## Homo sapiens GIT2 (ARF GTPase-activating protein GIT2) (entries 1 to 212 of 637)

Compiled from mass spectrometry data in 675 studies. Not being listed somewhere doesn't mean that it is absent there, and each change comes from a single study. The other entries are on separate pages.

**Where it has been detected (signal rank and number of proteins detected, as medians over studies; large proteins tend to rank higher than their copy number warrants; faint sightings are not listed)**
• 143B cells — no. 360 of 4500 (1 study)
• sputum — no. 380 of 2600 (1 study)
• CD34+ hematopoietic stem/progenitor cells — no. 1100 of 7000 (1 study)
• neutrophils — no. 710 of 3000 (4 studies, 480 to 1500)
• pleura — no. 980 of 5500 (1 study)
• 1321N1 cells — no. 1400 of 11000 (1 study)
• B cells — no. 910 of 4400 (2 studies, 660 to 1100)
• MD55A3 cells — no. 1300 of 7700 (1 study)
• iPSC-derived microglia — no. 1200 of 6500 (3 studies, 750 to 1500)
• ML-2 cells — no. 1100 of 5800 (1 study)
• fibroblasts (Homo sapiens with Human betaherpesvirus 5) — no. 1300 of 6900 (1 study)
• NALM-6 cells — no. 1400 of 8100 (1 study)
• memory T cells — no. 1200 of 5500 (1 study)
• blood neutrophils — no. 1000 of 3900 (8 studies, middle half 940 to 1200)
• bone marrow-derived mesenchymal stromal cells — no. 430 of 650 (1 study)
• TIG-3 cells — no. 1400 of 6700 (1 study)
• ME-1 cells — no. 1300 of 5800 (1 study)
• MOLM-13 cells — no. 1300 of 5800 (3 studies, 1100 to 4200)
• Kasumi-1 cells — no. 1200 of 5000 (2 studies, 960 to 1500)
• testis — no. 1300 of 5700 (1 study)
• CD4+ CAR-T cells — no. 1300 of 5100 (1 study)
• A-498 cells — no. 1500 of 7400 (1 study)
• HFFF2 cells — no. 1500 of 6700 (1 study)
• occipital cortex — no. 1100 of 3800 (1 study)
• temporal lobe — no. 1100 of 3800 (1 study)
• cultured adipocytes — no. 1400 of 6000 (1 study)
• luminal progenitor cells — no. 1400 of 5800 (1 study)
• spleen — no. 1000 of 3200 (1 study)
• synovial membrane — no. 1600 of 7000 (1 study)
• TEX cells — no. 1600 of 6800 (1 study)
• peripheral blood leukocytes — no. 1200 of 4100 (1 study)
• HFFF2 cells (Homo sapiens with Human betaherpesvirus 5) — no. 1600 of 6800 (1 study)
• microglia — no. 1600 of 7200 (1 study)
• VL-17A cells — no. 1500 of 6100 (1 study)
• circulating osteoprogenitor cells — no. 1000 of 2900 (1 study)
• HK-2 cells (Homo sapiens with Severe acute respiratory syndrome coronavirus 2) — no. 1300 of 4300 (1 study)
• CHME3 cells — no. 1200 of 3800 (1 study)
• iPSC-derived astrocytes (Homo sapiens with JC polyomavirus) — no. 1700 of 7600 (1 study)
• SIG-M5 cells — no. 1500 of 5800 (1 study)
• naive T cells — no. 1500 of 5400 (1 study)
• MV4-11 cells — no. 1600 of 6700 (5 studies, 1600 to 3800)
• EOL-1 cells — no. 1500 of 5900 (1 study)
• MRC-5 cells — no. 1600 of 5900 (1 study)
• low-density neutrophils — no. 1200 of 3200 (1 study)
• induced regulatory T cells — no. 1200 of 3500 (1 study)
• foreskin fibroblasts — no. 1700 of 7200 (1 study)
• OCI-AML2 cells — no. 1600 of 6100 (1 study)
• MRC-5 cells (Homo sapiens with Simian adenovirus Y25 with Severe acute respiratory syndrome coronavirus 2) — no. 1600 of 5900 (1 study)
• activated CD4+ T cells — no. 1200 of 3400 (1 study)
• melanoma — no. 1800 of 7400 (2 studies, 800 to 2800)
• PLB-985 cells — no. 1600 of 5900 (1 study)
• OCI-AML5 cells — no. 1600 of 5900 (1 study)
• pancreatic tumor — no. 1900 of 8200 (2 studies, 1700 to 2200)
• parietal cortex — no. 1300 of 3700 (1 study)
• macrophages — no. 1300 of 3600 (2 studies, 980 to 1600)
• skin-derived mast cells — no. 1400 of 4100 (1 study)
• 2-cell embryo — no. 1700 of 6100 (1 study)
• leukemic stem/progenitor cells — no. 1900 of 7800 (1 study)
• THP-1 cells (Homo sapiens with Semliki Forest virus) — no. 1600 of 4900 (1 study)
• bone marrow mesenchymal stromal cells — no. 1700 of 5800 (1 study)
• osteoblasts — no. 1900 of 7100 (1 study)
• CD34+ bone marrow cells — no. 1400 of 4100 (1 study)
• Ewing sarcoma cells — no. 1900 of 7300 (1 study)
• CD3+ T cells — no. 1200 of 3100 (1 study)
• synovial fibroblasts — no. 1700 of 6000 (1 study)
• cerebellum — no. 1400 of 3600 (2 studies)
• tumor — no. 1800 of 6200 (1 study)
• U937 cells — no. 1800 of 6100 (4 studies, 1700 to 2300)
• peripheral blood mononuclear cells — no. 1800 of 5900 (5 studies, 1100 to 2300)
• NCI-H1568 cells — no. 2000 of 7200 (1 study)
• mobilized peripheral blood CD34+ cells — no. 2100 of 8300 (1 study)
• PL-21 cells — no. 1800 of 5700 (1 study)
• medulloblastoma tumor — no. 2100 of 8300 (1 study)
• intermediate monocytes — no. 1500 of 4100 (1 study)
• Tig120 fibroblasts — no. 1400 of 3500 (1 study)
• SET-2 cells — no. 1800 of 5900 (1 study)
• thymus — no. 1300 of 3100 (1 study)
• peripheral blood AML blasts — no. 1800 of 5500 (1 study)
• SaOS-2 cells — no. 2000 of 7000 (1 study)
• Jurkat cells — no. 1900 of 6500 (15 studies, middle half 1700 to 2600)
• peripheral blood leukemia cells — no. 1800 of 5600 (3 studies, 1700 to 2000)
• right atrium — no. 1700 of 5200 (2 studies, 1400 to 2100)
• placenta barrier model — no. 2000 of 7000 (1 study)
• germinal vesicle oocytes — no. 1900 of 6000 (1 study)
• iPSC-derived macrophages — no. 1600 of 4500 (4 studies, 1300 to 1800)
• OCI cells — no. 1300 of 2900 (1 study)
• THP-1 cells — no. 1700 of 5100 (15 studies, middle half 1400 to 2000)
• RS4;11 cells — no. 1900 of 5800 (1 study)
• THP-1 macrophages — no. 1700 of 4900 (7 studies, 1500 to 3000)
• CD8+ T cell clones — no. 1300 of 2800 (1 study)
• KBM-7 cells — no. 2100 of 7500 (1 study)
• SKM-1 cells — no. 1900 of 6000 (1 study)
• valve interstitial cells — no. 2200 of 7600 (1 study)
• SK-N-SH cells (Homo sapiens with Severe acute respiratory syndrome coronavirus 2) — no. 1700 of 4600 (1 study)
• KG-1 cells — no. 1900 of 6000 (1 study)
• umbilical cord blood — no. 1200 of 2200 (1 study)
• U1 cells (Homo sapiens with Human immunodeficiency virus 1) — no. 2000 of 6400 (1 study)
• left atrium — no. 1800 of 5300 (1 study)
• fibroblasts (Homo sapiens with human cytomegalovirus) — no. 2100 of 6600 (1 study)
• LPS141 cells — no. 2100 of 6600 (1 study)
• thoracic aorta — no. 2100 of 6800 (1 study)
• CD4+CCR6+ T cells — no. 1800 of 5000 (1 study)
• AsPC-1 cells — no. 2100 of 6700 (1 study)
• UT-7 cells — no. 2000 of 5900 (1 study)
• coronary artery smooth muscle cells — no. 1500 of 3600 (2 studies, 1500 to 1600)
• adrenal gland — no. 2000 of 6300 (3 studies, 2000 to 2400)
• midbrain organoids — no. 2000 of 6300 (1 study)
• Ramos cells — no. 1900 of 5500 (4 studies, 1600 to 3300)
• Burkitt lymphoma tumor — no. 1800 of 4900 (1 study)
• AML blasts — no. 2000 of 5800 (2 studies, 1500 to 2500)
• mesangial cells — no. 2200 of 6800 (1 study)
• bone marrow plasma cells — no. 1800 of 4900 (2 studies, 1800 to 1900)
• OCI-AML3 cells — no. 1900 of 5100 (2 studies, 1500 to 2200)
• pelvis bone marrow — no. 1900 of 5500 (1 study)
• granulosa cells — no. 1800 of 4600 (3 studies, 1700 to 2200)
• lentoid bodies — no. 2500 of 8700 (1 study)
• HFFF-TERT fibroblasts (Homo sapiens with Human betaherpesvirus 5) — no. 2200 of 7000 (2 studies, 2000 to 2400)
• SD-1 cells — no. 2000 of 5700 (1 study)
• myoblasts — no. 1400 of 2700 (2 studies, 1200 to 1600)
• subcutaneous adipose tissue — no. 1800 of 4800 (2 studies, 1400 to 2300)
• KG-1a cells — no. 2100 of 6000 (1 study)
• Caco-2 cells — no. 2000 of 5500 (2 studies)
• monocytes — no. 1400 of 2900 (4 studies, 630 to 1900)
• left ventricle — no. 2100 of 6200 (3 studies, 1600 to 2400)
• retinal pigment epithelium — no. 2300 of 7100 (1 study)
• T-ALL cells — no. 2300 of 7500 (1 study)
• monocyte-derived dendritic cells — no. 1200 of 2100 (1 study)
• colon — no. 1900 of 4800 (3 studies, 1800 to 3000)
• BJ-5ta cells — no. 2200 of 6400 (1 study)
• monocyte-derived macrophages — no. 1800 of 4300 (7 studies, 350 to 2800)
• RPE1 cells — no. 1800 of 4200 (2 studies, 1700 to 1800)
• NB4 cells — no. 1900 of 4900 (2 studies, 1400 to 2500)
• T2 cells — no. 1900 of 4700 (1 study)
• cartilage chondrocytes — no. 1500 of 3100 (1 study)
• mesenchymal stem cells — no. 2300 of 6900 (2 studies, 1500 to 3100)
• HL-60 cells — no. 2100 of 5800 (2 studies, 2000 to 2200)
• oocytes — no. 1200 of 1900 (1 study)
• mature monocyte-derived dendritic cells (Homo sapiens with human herpesvirus 2) — no. 1700 of 3800 (1 study)
• metastatic pancreatic ductal adenocarcinoma tumor — no. 2300 of 7000 (1 study)
• B-ALL cells — no. 1200 of 1800 (1 study)
• regulatory T cells — no. 1600 of 3100 (1 study)
• bone marrow mesenchymal stem cells — no. 2400 of 7100 (1 study)
• MM6 cells — no. 2200 of 5900 (1 study)
• ReN-derived astrocytes — no. 1400 of 2300 (1 study)
• D283 Med cells — no. 2800 of 9600 (1 study)
• kidney — no. 1900 of 4500 (3 studies, 1900 to 3000)
• colorectal tumor — no. 2300 of 6600 (2 studies, 2100 to 2600)
• AC16 cells (Homo sapiens with Severe acute respiratory syndrome coronavirus 2) — no. 1900 of 4400 (1 study)
• kidney tubular epithelial cells — no. 2800 of 9200 (1 study)
• HEL92.1.7 cells — no. 2200 of 5800 (1 study)
• CHLA-266 cells — no. 1500 of 2700 (1 study)
• conventional CD4+ T cells — no. 1600 of 3000 (1 study)
• lymphoma cell lines — no. 2800 of 9100 (1 study)
• LM2 cells — no. 2500 of 7400 (1 study)
• hTERT RPE-1 cells — no. 2400 of 7100 (3 studies, 2200 to 3700)
• monocyte-derived mature dendritic cells (Homo sapiens with Human alphaherpesvirus 2) — no. 1800 of 3900 (1 study)
• iPSC-derived retinal pigment epithelium — no. 2500 of 7600 (1 study)
• placental villi — no. 1700 of 3200 (1 study)
• dermal fibroblasts — no. 2300 of 5800 (7 studies, 130 to 3300)
• Ishikawa cells — no. 2400 of 6800 (1 study)
• medulloblastoma — no. 2600 of 7700 (2 studies, 2100 to 3100)
• Mono-Mac-6 cells — no. 2300 of 6000 (1 study)
• frontal cortex — no. 1800 of 3700 (3 studies, 1400 to 2000)
• internal thoracic artery endothelial cells — no. 1600 of 3000 (1 study)
• pancreatic islets — no. 2000 of 4700 (1 study)
• skeletal muscle myotubes — no. 1700 of 3400 (2 studies, 1500 to 2000)
• myoblasts (Homo sapiens with Zika virus) — no. 1700 of 3300 (1 study)
• SK-MEL-28 cells — no. 3100 of 11000 (1 study)
• fibroblasts (Homo sapiens with Murine respirovirus) — no. 2600 of 7300 (1 study)
• CD8+ CAR-T cells — no. 2400 of 6400 (1 study)
• JeKo-1 cells — no. 2200 of 5500 (1 study)
• dermal lymphatic endothelial cells — no. 2100 of 4600 (1 study)
• osteosarcoma cells — no. 2600 of 7100 (1 study)
• brain microvascular endothelial cells — no. 2100 of 4900 (5 studies, 1700 to 3400)
• vertebra bone marrow — no. 2200 of 5400 (1 study)
• LX-2 cells — no. 2600 of 7300 (2 studies, 2200 to 3000)
• liver sinusoidal endothelial cells — no. 2500 of 6800 (1 study)
• chronic lymphocytic leukemia cells — no. 1900 of 3800 (3 studies, 940 to 1900)
• hepatic stellate cells — no. 2400 of 6400 (1 study)
• meibomian gland carcinoma cells — no. 1900 of 3800 (1 study)
• HFF-1 cells (Homo sapiens with Human betaherpesvirus 5) — no. 2200 of 5100 (1 study)
• fibroblasts — no. 2600 of 7300 (3 studies, 1200 to 3700)
• OECM-1 cells — no. 2500 of 6700 (1 study)
• endothelial cells — no. 2000 of 4300 (1 study)
• monocyte-derived mature dendritic cells (Homo sapiens with Human alphaherpesvirus 1) — no. 1900 of 3900 (1 study)
• placental villi (Homo sapiens with Zika virus) — no. 1700 of 3200 (1 study)
• BE(2)-C cells — no. 2700 of 7400 (1 study)
• SEM cells — no. 2800 of 8100 (1 study)
• HFF-1 cells — no. 2600 of 7200 (2 studies, 2200 to 3000)
• acute myeloid leukemia cells — no. 2000 of 4300 (1 study)
• monocyte-derived mature dendritic cells — no. 1900 of 3900 (1 study)
• cancer-associated fibroblasts — no. 2500 of 6700 (2 studies, 2000 to 3100)
• patient-derived glioblastoma cells — no. 2000 of 4100 (1 study)
• BT40 cells — no. 2100 of 4600 (1 study)
• lung — no. 2000 of 4000 (6 studies, 1200 to 3000)
• myocardium — no. 2400 of 6000 (1 study)
• iPSC-derived astrocytes — no. 2600 of 6900 (3 studies, 2200 to 3400)
• exocrine pancreas — no. 2400 of 5800 (2 studies, 1800 to 3000)
• MM.1S cells — no. 2600 of 6800 (5 studies, 1900 to 3400)
• 1BR3-hTERT cells — no. 2700 of 7400 (1 study)
• A549 cells (Homo sapiens with Severe acute respiratory syndrome coronavirus 2) — no. 2500 of 6000 (2 studies, 2300 to 2600)
• SNU-C5 cells (Homo sapiens with Escherichia coli) — no. 3000 of 9100 (1 study)
• glioblastoma cells — no. 2700 of 7200 (3 studies, 1700 to 2800)
• adipocytes — no. 1800 of 3000 (1 study)
• diffuse intrinsic pontine glioma cells — no. 2100 of 4100 (1 study)
• iPSC-derived myoblasts — no. 2400 of 5700 (1 study)
• AML cells — no. 2500 of 5800 (4 studies, 2200 to 3700)
• giant cell tumor of bone cells — no. 2700 of 7000 (1 study)
• KGN cells — no. 2200 of 4600 (2 studies, 1600 to 2800)
• trophectoderm-like cells — no. 3000 of 8600 (1 study)
• WI-38 cells — no. 1600 of 2500 (1 study)
• skull bone marrow — no. 2100 of 4300 (1 study)